## FBA1, Fructose-bisphosphate aldolase in Saccharomyces cerevisiae

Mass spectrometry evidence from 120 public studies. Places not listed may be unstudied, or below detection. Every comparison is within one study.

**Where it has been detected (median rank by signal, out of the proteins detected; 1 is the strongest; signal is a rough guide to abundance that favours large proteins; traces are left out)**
- colonies | no. 9 of 2500 (1 study)
- cultured cells | no. 11 of 2600 (99 studies, middle half 7 to 18)
- meiotic cells | no. 15 of 2600 (1 study)
- yeast bread (Triticum aestivum with Saccharomyces cerevisiae) | no. 56 of 1400 (1 study)

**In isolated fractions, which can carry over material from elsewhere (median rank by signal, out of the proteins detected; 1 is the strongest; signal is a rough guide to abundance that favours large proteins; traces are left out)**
- cultured cells, cytosol | no. 6 of 2600 (1 study)
- cultured cells, soluble fraction | no. 8 of 2200 (4 studies, 4 to 9)
- cultured cells, 6,000 g pellet | no. 13 of 4000 (1 study)
- cultured cells, 3,000 g pellet | no. 16 of 3900 (1 study)
- cultured cells, 1,000 g pellet | no. 21 of 3900 (1 study)
- cultured cells, 12,000 g pellet | no. 21 of 3600 (1 study)
- cultured cells, nucleus | no. 32 of 3400 (2 studies, 9 to 56)
- cultured cells, insoluble fraction | no. 46 of 3000 (2 studies, 27 to 64)
- cultured cells, 24,000 g pellet | no. 80 of 3400 (1 study)
- cultured cells, monosome fraction F1 | no. 48 of 1000 (1 study)
- cultured cells, vacuoles | no. 65 of 1600 (4 studies, 22 to 120)
- cultured cells, polysome fraction F2 (disomes) | no. 52 of 920 (1 study)
- cultured cells, polysome fraction F3 | no. 62 of 840 (1 study)
- cultured cells, mitochondria | no. 120 of 2900 (4 studies, 63 to 200)
- cultured cells, polysome fraction F4 | no. 71 of 810 (1 study)
- cultured cells, heavy polysome fraction F5 | no. 65 of 680 (1 study)
- cultured cells, chromatin | no. 180 of 4300 (2 studies, 63 to 290)
- cultured cells, 78,000 g pellet | no. 140 of 2800 (1 study)
- cultured cells, ribosomes | no. 200 of 1900 (1 study)
- cultured cells, vacuolar membrane | no. 390 of 2600 (1 study)

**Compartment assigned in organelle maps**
- cytosol | yeast cells

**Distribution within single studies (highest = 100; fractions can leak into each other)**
- fractions of cultured cells: whole 100, carbonate-washed membranes 13, crude membranes 11, ER membranes, Rtn1 immunoisolation 7
- fractions of cultured cells: 50 kDa filter retentate 100, 100 kDa filter retentate 59, 30 kDa filter retentate 12
- fractions of cultured cells: cytosol 100, 3,000 g pellet 31, 1,000 g pellet 28, 6,000 g pellet 26, down to 78,000 g pellet 7

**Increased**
- Saccharomyces cerevisiae chemostat cultures at dilution rate 0.2 per hour; nitrogen limitation (C/N 50) vs carbon limitation: 2.4-fold (n=2)
- Saccharomyces cerevisiae chemostat cultures at dilution rate 0.2 per hour; nitrogen limitation (C/N 115) vs carbon limitation: 3.2-fold (n=2)
- Saccharomyces cerevisiae cells; 42 °C for 60 min vs 25 °C, Hsf1-depleted Msn2/4-deleted cells: 1.6-fold (n=3)
- Saccharomyces cerevisiae cells; 37 °C for 60 min vs 25 °C, Hsf1-depleted Msn2/4-deleted cells: 1.7-fold (n=3)
- Saccharomyces cerevisiae cells; Hsf1 depletion with Msn2/Msn4 deletion vs wild type, at 37 °C for 60 min: 1.9-fold (n=3)
- mitochondria isolated from Saccharomyces cerevisiae YPH499 cells; 37 °C vs 23 °C in wild type: 1.6-fold (n=4)

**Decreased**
- Saccharomyces cerevisiae yeast cells grown in YPD medium; shaking vs static culture: 1.6-fold (n=3)
- Saccharomyces cerevisiae cells; ethanol vs glucose as carbon source, wild type: 1.7-fold (n=4)

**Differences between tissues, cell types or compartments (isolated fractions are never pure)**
- high-speed sedimentation fractions of cross-linked lysate of Saccharomyces cerevisiae cells expressing Myc-tagged Tpk3; pellet vs supernatant fraction, unstressed: 23-fold lower (n=3)
- Saccharomyces cerevisiae cells expressing Elo3 bait grown in SCD complete medium; Elo3-isolated ER membranes vs whole cell lysate: 9.2-fold lower (n=3)
- Saccharomyces cerevisiae cells expressing Rtn1 bait grown in SCD complete medium; Rtn1-isolated ER membranes vs whole cell lysate: 9.5-fold lower (n=3)

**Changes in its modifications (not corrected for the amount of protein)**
- S268 phosphorylation (P14540): Saccharomyces cerevisiae wild-type cells grown in synthetic dextrose complete medium; nitrogen starvation vs exponential growth, wild type: 1.7-fold higher (n=6)
- S313 phosphorylation (P14540): Saccharomyces cerevisiae cells grown in SD medium; heat shock vs exponential growth, both untreated: 3.3-fold higher (n=3)
- S313 phosphorylation (P14540): Saccharomyces cerevisiae BY4741 cells; starvation vs exponential growth: 5.1-fold lower (n=2)
- S56 phosphorylation (P14540): Saccharomyces cerevisiae cells grown in SD medium; heat shock vs exponential growth, both untreated: 8.3-fold higher (n=3)
- S83 phosphorylation (P14540): Saccharomyces cerevisiae BY4741 cells; starvation vs exponential growth: 3.6-fold lower (n=2)
- S96 phosphorylation (P14540): Saccharomyces cerevisiae cells grown in SD medium; 8 days of starvation vs exponential growth, both untreated: 4.8-fold higher (n=3)
- T290 phosphorylation (P14540): Saccharomyces cerevisiae BY4741 cells; starvation vs exponential growth: 1.6-fold higher (n=2)